## PAK4 Serine/threonine-protein kinase PAK 4, Homo sapiens (entries 1 to 277 of 554)

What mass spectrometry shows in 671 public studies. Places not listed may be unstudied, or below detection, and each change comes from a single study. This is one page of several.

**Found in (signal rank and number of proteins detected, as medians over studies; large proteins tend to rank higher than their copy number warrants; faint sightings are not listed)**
urothelial cells (Homo sapiens with BK polyomavirus); rank 890 of 7500 (1 study)
renal proximal tubular epithelial cells; rank 940 of 7500 (1 study)
urothelial cells; rank 940 of 7500 (1 study)
Flp-In T-REx 293 cells; rank 1000 of 8300 (1 study)
renal proximal tubular epithelial cells (Homo sapiens with BK polyomavirus); rank 960 of 7500 (1 study)
HEK293 Flp-In cells; rank 1100 of 8400 (1 study)
Panc-1 cells; rank 980 of 5900 (7 studies, 730 to 1500)
iPSC-derived retinal pigment epithelium; rank 1100 of 7600 (1 study)
Flp-In 293 cells; rank 1200 of 7700 (1 study)
NIH:OVCAR-3 cells; rank 940 of 4900 (1 study)
SU.86.86 cells; rank 1400 of 7900 (1 study)
T-REx-293 cells; rank 1400 of 7100 (2 studies, 1300 to 1400)
LM2 cells; rank 1400 of 7400 (1 study)
SK-MEL-28 cells; rank 1800 of 11000 (1 study)
NCI-H660 cells; rank 1700 of 9500 (1 study)
LNCaP AI cells; rank 1500 of 6700 (1 study)
bone marrow mesenchymal stem cells; rank 1500 of 7100 (1 study)
A549 cells (Homo sapiens with Influenza A virus); rank 1500 of 7100 (4 studies, 1300 to 1700)
A549 cells (Homo sapiens with Human adenovirus C serotype 5); rank 1400 of 5600 (1 study)
1321N1 cells; rank 2000 of 11000 (1 study)
giant cell tumor of bone cells; rank 1600 of 7000 (1 study)
prostate cancer cells; rank 1900 of 9600 (1 study)
PANC-1 and stellate cell co-culture; rank 900 of 2200 (1 study)
A549-hACE2 cells; rank 1600 of 6700 (1 study)
ERα-CALUX cells; rank 1300 of 4700 (1 study)
iPSC-derived midbrain progenitor cells; rank 1600 of 6700 (1 study)
A549 cells (Homo sapiens with Influenza B virus); rank 1400 of 5300 (1 study)
QBI-293 cells; rank 1600 of 7000 (1 study)
EGI-1 cells; rank 1500 of 5800 (1 study)
H1299 cells; rank 1700 of 7300 (3 studies, 1600 to 2400)
A549 cells; rank 1600 of 6400 (25 studies, middle half 1400 to 2000)
LNCaP cells; rank 1400 of 5000 (8 studies, middle half 1300 to 1800)
bronchial epithelial cells (Homo sapiens with Severe acute respiratory syndrome coronavirus 2); rank 1500 of 5400 (1 study)
A549-ACE2 cells (Homo sapiens with Severe acute respiratory syndrome-related coronavirus); rank 1500 of 5700 (1 study)
A549 cells (Homo sapiens with Simian adenovirus Y25 with Severe acute respiratory syndrome coronavirus 2); rank 1600 of 6400 (1 study)
low-grade serous ovarian carcinoma cell lines; rank 1500 of 5500 (1 study)
A549-hACE2 cells (Homo sapiens with Severe acute respiratory syndrome coronavirus 2); rank 1700 of 6700 (1 study)
KM12 cells; rank 1700 of 6700 (1 study)
osteosarcoma cells; rank 1800 of 7100 (1 study)
brain endothelial cells; rank 1900 of 8500 (1 study)
bronchial epithelial cells (Homo sapiens with Severe acute respiratory syndrome-related coronavirus); rank 1600 of 5400 (1 study)
lung endothelial cells; rank 2000 of 8500 (1 study)
MCF7 and T47D cells; rank 1800 of 7400 (1 study)
BT-20 cells; rank 1700 of 6000 (2 studies, 1600 to 1700)
A549 cells (Homo sapiens with Severe acute respiratory syndrome coronavirus 2); rank 1400 of 4100 (4 studies, 1300 to 2300)
prostate cancer organoids; rank 1800 of 7100 (1 study)
HLE-B3 cells; rank 1500 of 4600 (1 study)
aortic endothelial cells; rank 2000 of 8600 (1 study)
HCCLM3 cells; rank 1700 of 5800 (1 study)
pancreatic neuroendocrine neoplasm; rank 1900 of 7000 (1 study)
bone marrow stromal stem cells; rank 1400 of 3700 (1 study)
osteoblasts; rank 1900 of 7100 (1 study)
OVCAR-3 cells; rank 1900 of 7300 (3 studies, 1400 to 2800)
intrahepatic cholangiocarcinoma cell lines; rank 1200 of 2700 (1 study)
VCaP cells; rank 1800 of 6300 (2 studies, 1500 to 2200)
kidney endothelial cells; rank 2100 of 8500 (1 study)
induced pluripotent stem cells; rank 2100 of 7700 (15 studies, middle half 1600 to 2700)
retinal pigment epithelium; rank 2000 of 7100 (1 study)
cardiac endothelial cells; rank 2200 of 8400 (1 study)
Huh7 cells (Homo sapiens with MERS coronavirus); rank 2000 of 6900 (1 study)
LPS141 cells; rank 2000 of 6600 (1 study)
colorectal tumor; rank 2200 of 8000 (2 studies, 640 to 3700)
NCI-H1568 cells; rank 2100 of 7200 (1 study)
pancreatic cancer cells; rank 2100 of 7000 (2 studies, 1200 to 2900)
MCF-7 cells; rank 1800 of 5400 (25 studies, middle half 1500 to 2100)
GAMG cells; rank 2200 of 7400 (1 study)
iPSC-derived astrocytes; rank 2100 of 6900 (3 studies, 2000 to 3700)
Calu-3 cells; rank 2200 of 7400 (2 studies, 1500 to 3000)
HT-29 cells; rank 2200 of 7500 (5 studies, 1700 to 3100)
KURAMOCHI cells; rank 1800 of 5100 (1 study)
blood outgrowth endothelial cells; rank 2400 of 8300 (1 study)
22Rv1 cells; rank 1900 of 5100 (8 studies, middle half 1700 to 1900)
prostate tumor orthograft (Homo sapiens with Mus musculus); rank 1400 of 3000 (1 study)
U-87 MG cells; rank 2300 of 7900 (2 studies, 2000 to 2700)
A549-ACE2 cells; rank 2000 of 5700 (3 studies, 1500 to 2600)
A549-ACE2 cells (Homo sapiens with Severe acute respiratory syndrome coronavirus 2); rank 2000 of 5700 (3 studies, 1500 to 2600)
luminal progenitor cells; rank 2000 of 5800 (1 study)
SK-BR-3 cells; rank 2000 of 5600 (3 studies, 1300 to 2300)
Panc 10.05 cells; rank 2000 of 5500 (1 study)
hESC-derived organoids; rank 2300 of 7200 (1 study)
MDA-MB-468 cells; rank 2100 of 6200 (4 studies, 1600 to 2400)
BLM cells; rank 2400 of 7700 (1 study)
LS180 cells; rank 2900 of 11000 (1 study)
ovarian clear cell carcinoma cells; rank 2200 of 6100 (1 study)
Huh7 cells (Homo sapiens with SARS coronavirus); rank 2200 of 6500 (1 study)
colon goblet cells; rank 2300 of 6800 (1 study)
liver endothelial cells; rank 2600 of 8400 (1 study)
CaOV3 cells; rank 2000 of 5000 (1 study)
A-498 cells; rank 2400 of 7400 (1 study)
NCI-H2030 cells; rank 2200 of 5600 (2 studies, 2000 to 2300)
trophectoderm-like cells; rank 2700 of 8600 (1 study)
platelets; rank 1800 of 3800 (2 studies, 1400 to 2100)
HEK293 cells; rank 2300 of 6100 (37 studies, middle half 1700 to 2700)
PNT1A cells; rank 2100 of 5300 (1 study)
H226 cells; rank 1700 of 3100 (1 study)
Calu-3 cells (Homo sapiens with Severe acute respiratory syndrome coronavirus 2); rank 2500 of 7400 (4 studies, 1600 to 3000)
bladder cancer cell lines; rank 2100 of 4900 (1 study)
pancreatic duct-like organoids; rank 2100 of 5200 (2 studies, 1800 to 2500)
dermal microvascular endothelial cells; rank 2400 of 6700 (2 studies, 2200 to 2700)
Huh7 cells (Homo sapiens with Severe acute respiratory syndrome coronavirus 2); rank 2600 of 7600 (1 study)
U251 cells; rank 2400 of 6600 (2 studies, 2300 to 2600)
H9 embryonic stem cells; rank 2000 of 4600 (1 study)
myotubes; rank 2100 of 4800 (1 study)
iPSC-derived cardiomyocytes; rank 2400 of 6200 (5 studies, 1500 to 3400)
endothelial colony forming cells; rank 2700 of 8300 (1 study)
293T cells; rank 2600 of 7600 (1 study)
BxPC-3 cells; rank 1800 of 3400 (2 studies, 1700 to 1800)
bronchial epithelial cells; rank 2100 of 4600 (2 studies, 1500 to 2600)
brain organoids (Homo sapiens with Oropouche virus); rank 2200 of 5200 (1 study)
HCT116 cells; rank 2400 of 6000 (25 studies, middle half 2000 to 2600)
Patu-T cells; rank 1600 of 2800 (1 study)
colon organoids; rank 2300 of 5400 (2 studies, 2200 to 2300)
jejunal enteroids; rank 2500 of 6700 (1 study)
pancreas; rank 2000 of 4100 (2 studies, 1300 to 2700)
PSN1 cells; rank 2900 of 8900 (1 study)
kidney; rank 2200 of 5200 (2 studies, 2000 to 2500)
patient-derived tumoroids; rank 2500 of 6600 (1 study)
RMG-1 cells; rank 1600 of 2500 (1 study)
293T cells (Homo sapiens with Severe acute respiratory syndrome coronavirus 2); rank 2700 of 7600 (1 study)
mammary epithelial and breast cancer cell lines; rank 2000 of 4300 (1 study)
SK-MEL-147 cells; rank 2800 of 8000 (1 study)
Hs 578T cells; rank 2300 of 5600 (2 studies, 2000 to 2700)
tumor; rank 2500 of 6200 (1 study)
enteroids; rank 2500 of 6300 (1 study)
VL-17A cells; rank 2500 of 6100 (1 study)
LN-18 cells; rank 1500 of 2300 (1 study)
skin tumor; rank 2600 of 6500 (1 study)
iPSC-derived microglia; rank 2600 of 6500 (1 study)
HFFF2 cells (Homo sapiens with Human betaherpesvirus 5); rank 2600 of 6800 (1 study)
MDA-MB-231 cells; rank 2400 of 5800 (20 studies, middle half 1900 to 2900)
Ishikawa cells; rank 2600 of 6800 (1 study)
BT-474 cells; rank 2400 of 5800 (4 studies, 2000 to 2800)
Huh7 cells; rank 2800 of 7500 (8 studies, middle half 2000 to 3200)
HUVEC-CS cells; rank 2500 of 5900 (1 study)
AsPC-1 cells; rank 2600 of 6700 (1 study)
OVSAHO cells; rank 2300 of 5000 (1 study)
A673 cells; rank 2500 of 5900 (2 studies, 2200 to 2800)
colorectal cancer organoids; rank 2600 of 6300 (2 studies, 2300 to 2900)
coronary artery smooth muscle cells; rank 2100 of 4000 (1 study)
colon cancer cells; rank 2600 of 6100 (1 study)
KM12L4a cells; rank 2500 of 5600 (1 study)
neural progenitor cells; rank 2800 of 7300 (3 studies, 2800 to 3900)
UM-UC-3 cells; rank 2400 of 5200 (1 study)
HEK293T cells; rank 2500 of 6000 (32 studies, middle half 2100 to 2900)
Caco-2 cells (Homo sapiens with Severe acute respiratory syndrome coronavirus 2); rank 2400 of 5200 (3 studies, 2400 to 2600)
induced neurons; rank 2900 of 7600 (3 studies, 1400 to 3600)
U2OS cells; rank 2700 of 6700 (12 studies, middle half 2200 to 3400)
brainstem organoids; rank 1800 of 3000 (1 study)
cerebral organoids; rank 2800 of 7200 (4 studies, 2200 to 2900)
COR-L24 cells; rank 3100 of 8500 (1 study)
EBC-1 cells; rank 2800 of 7100 (1 study)
iPSC-derived cardiac cells; rank 2800 of 6800 (1 study)
AGS cells; rank 2400 of 5300 (3 studies, 2200 to 3100)
MIA PaCa-2 cells; rank 2600 of 6100 (8 studies, middle half 2300 to 2900)
HT-1080 cells; rank 2700 of 6600 (4 studies, 2600 to 3100)
kidney cortex; rank 2600 of 6200 (1 study)
RCC4 cells; rank 2700 of 6300 (1 study)
MD55A3 cells; rank 2900 of 7700 (1 study)
stem cell-derived cardiomyocyte aggregates; rank 2100 of 4000 (1 study)
iPSC-derived myoblasts; rank 2500 of 5700 (1 study)
LS1034 cells; rank 3000 of 7900 (1 study)
cardiac organoids; rank 2400 of 5200 (2 studies, 2300 to 2600)
Caco-2 cells; rank 2400 of 4900 (4 studies, 2200 to 2900)
neural stem cells; rank 3100 of 8400 (2 studies, 2600 to 3600)
embryonic stem cells; rank 2800 of 7100 (6 studies, 1700 to 3700)
SNU-C5 cells (Homo sapiens with Escherichia coli); rank 3200 of 9100 (1 study)
SKOV3-IP1 cells; rank 2700 of 6300 (1 study)
cultured cancer cells; rank 3100 of 8300 (1 study)
SH-SY5Y cells; rank 3000 of 8000 (10 studies, middle half 2500 to 3400)
skin fibroblasts; rank 2900 of 7300 (2 studies, 2300 to 3600)
nasal epithelium ALI culture; rank 2200 of 4300 (1 study)
HK-2 cells (Homo sapiens with Severe acute respiratory syndrome coronavirus 2); rank 2300 of 4300 (1 study)
nasal epithelium ALI culture (Homo sapiens with Severe acute respiratory syndrome coronavirus 2); rank 2300 of 4300 (1 study)
glioma stem cells; rank 3200 of 8500 (2 studies, 2800 to 3600)
intestinal organoid monolayers (Homo sapiens with microbial community); rank 2800 of 6300 (1 study)
SW620 cells; rank 2900 of 6800 (3 studies, 2400 to 3800)
Capan-2 cells; rank 2400 of 4900 (1 study)
ARPE-19 cells; rank 2800 of 6600 (2 studies, 2600 to 3000)
SW1463 cells; rank 3200 of 8600 (1 study)
SW480 cells; rank 2900 of 6900 (7 studies, 1700 to 3400)
glioblastoma cells; rank 3000 of 7200 (3 studies, 2900 to 3700)
SK-N-SH cells (Homo sapiens with Severe acute respiratory syndrome coronavirus 2); rank 2400 of 4600 (1 study)
92-1 cells; rank 1900 of 2900 (1 study)
iPS cells; rank 2300 of 4300 (3 studies, 1900 to 3900)
induced hepatocytes; rank 2700 of 5900 (1 study)
SNU-387 cells; rank 2800 of 6300 (2 studies, 2500 to 3000)
lung adenocarcinoma cells; rank 3000 of 7100 (2 studies, 2200 to 3700)
IMR-90 cells; rank 3000 of 7500 (1 study)
cervical squamous cell carcinoma cells; rank 2800 of 6300 (1 study)
breast tumor; rank 2400 of 4700 (4 studies, 2100 to 2900)
lung; rank 3300 of 8800 (3 studies, 3000 to 3700)
BE(2)-C cells; rank 3100 of 7400 (1 study)
T24 cells; rank 3200 of 7700 (2 studies, 3100 to 3200)
iPSC-derived dopaminergic neurons; rank 3400 of 8800 (1 study)
UT-7 cells; rank 2800 of 5900 (1 study)
TIG-3 cells; rank 3000 of 6700 (1 study)
A375R cells; rank 2700 of 5600 (1 study)
medulloblastoma tumor; rank 3300 of 8300 (1 study)
PC-3 cells; rank 3000 of 6600 (8 studies, middle half 2700 to 3300)
TT cells; rank 3300 of 8100 (1 study)
LX-2 cells; rank 3100 of 7300 (2 studies, 2600 to 3600)
pancreatic stellate cells; rank 2400 of 4200 (1 study)
SNU-C5 cells; rank 3300 of 8000 (1 study)
limbal epithelial stem cells; rank 2300 of 4100 (1 study)
GP2d cells; rank 2900 of 6200 (1 study)
SiHa cells (Homo sapiens with Human papillomavirus type 16); rank 2300 of 3900 (1 study)
pluripotent stem cells; rank 2800 of 5600 (1 study)
HFFF-TERT fibroblasts (Homo sapiens with human cytomegalovirus); rank 2800 of 5800 (1 study)
K029A cells; rank 3000 of 6600 (1 study)
2-cell embryo; rank 2900 of 6100 (1 study)
K562 cells; rank 3100 of 7000 (14 studies, middle half 2400 to 4200)
pancreatic islets; rank 2600 of 4700 (3 studies, 1700 to 3200)
HBEC3-KT cells; rank 2600 of 4600 (1 study)
iPSC-derived neurons; rank 3100 of 6800 (6 studies, 1000 to 4300)
A1847 cells; rank 2500 of 4400 (1 study)
stem cell-derived cerebral organoids; rank 2800 of 5600 (1 study)
Hep3B2.1-7 cells; rank 3100 of 6600 (1 study)
WM239A cells; rank 3200 of 7200 (1 study)
OECM-1 cells; rank 3100 of 6700 (1 study)
HAP1 cells; rank 3200 of 7100 (9 studies, middle half 2600 to 3300)
RKO cells; rank 3100 of 6500 (6 studies, 1600 to 3400)
BJ-5ta cells; rank 3100 of 6400 (1 study)
lentoid bodies; rank 3600 of 8700 (1 study)
mesangial cells; rank 3200 of 6800 (1 study)
kidney organoids; rank 2500 of 4200 (1 study)
intestinal epithelial cell monolayers; rank 2800 of 5500 (1 study)
iPSC-derived podocytes; rank 2200 of 3400 (1 study)
H441 cells; rank 3400 of 7700 (2 studies, 3000 to 3800)
HepG2 cells; rank 3400 of 7800 (12 studies, middle half 3000 to 3700)
kidney tubules; rank 2700 of 5000 (1 study)
exocrine pancreas; rank 3200 of 6700 (1 study)
granulosa cells; rank 2800 of 5200 (2 studies, 2500 to 3100)
HUVEC; rank 3400 of 7500 (4 studies, 2100 to 3600)
MFM223 and MDA-MB-231 cells; rank 3300 of 6900 (1 study)
SW1990 cells; rank 3300 of 7000 (1 study)
coronary artery endothelial cells; rank 2700 of 4800 (2 studies, 2600 to 2800)
gastric cancer cell lines; rank 3400 of 7500 (1 study)
fibroblasts (Homo sapiens with Murine respirovirus); rank 3400 of 7300 (1 study)
iPSC-derived neuronal cells; rank 3500 of 7600 (1 study)
OPM-2 cells; rank 3600 of 8100 (1 study)
CHME3 cells; rank 2400 of 3800 (1 study)
T47D cells; rank 3000 of 5700 (4 studies, 2600 to 4000)
DAOY cells; rank 3100 of 5900 (2 studies, 2400 to 3800)
fibroblasts (Homo sapiens with human cytomegalovirus); rank 3200 of 6600 (1 study)
medulloblastoma; rank 3500 of 7700 (2 studies, 3200 to 3800)
placenta barrier model; rank 3400 of 7000 (1 study)
HaCaT cells; rank 3700 of 8400 (3 studies, 2900 to 3900)
kidney tubulointerstitium; rank 3300 of 6800 (1 study)
LS174T cells; rank 2800 of 4700 (2 studies, 2400 to 3100)
iPSC-derived cardiomyocyte differentiation culture; rank 2700 of 4400 (1 study)
kidney tubular epithelial cells; rank 3900 of 9200 (1 study)
MCF10A cells; rank 3400 of 7200 (5 studies, 2800 to 3800)
MelJuSo cells; rank 3300 of 6700 (1 study)
SK-N-BE(2) cells; rank 3300 of 6800 (2 studies, 2800 to 3900)
HFFF-TERT fibroblasts (Homo sapiens with Vaccinia virus); rank 3400 of 6900 (2 studies, 3200 to 3600)
ovarian tumor; rank 3700 of 8100 (2 studies, 2800 to 4600)
iPSC-derived macrophages; rank 3900 of 9100 (1 study)
HFFF2 cells; rank 3300 of 6700 (1 study)
HFFF-TERT fibroblasts; rank 3400 of 6900 (2 studies, 3200 to 3500)
germinal vesicle oocytes; rank 3200 of 6000 (1 study)
dermal lymphatic endothelial cells; rank 2800 of 4600 (1 study)
A431 cells; rank 3700 of 8000 (2 studies, 2700 to 4600)
SaOS-2 cells; rank 3000 of 5400 (2 studies, 2500 to 3500)
KYSE-270 cells; rank 3700 of 8300 (1 study)
melanoma; rank 3500 of 7400 (2 studies, 2900 to 4200)
EA.hy926 cells; rank 3700 of 7900 (2 studies, 2700 to 4700)
Jurkat cells; rank 3500 of 7100 (10 studies, middle half 2200 to 3800)
D283 Med cells; rank 4100 of 9600 (1 study)
umbilical vein endothelial cells; rank 3100 of 5600 (4 studies, 2000 to 3300)
OV81.2 cells; rank 3500 of 7200 (1 study)
hTERT RPE-1 cells; rank 3700 of 7800 (2 studies, 3500 to 3900)
HaCaT cells (Homo sapiens with Human alphaherpesvirus 1); rank 3400 of 6600 (1 study)
urothelial tumoroids; rank 2600 of 3800 (1 study)
iPSC-derived neural cells; rank 3800 of 8300 (1 study)
cancer cell lines; rank 3500 of 6900 (2 studies)
Ewing sarcoma cells; rank 3600 of 7300 (1 study)
transplanted colon organoids; rank 3400 of 6700 (1 study)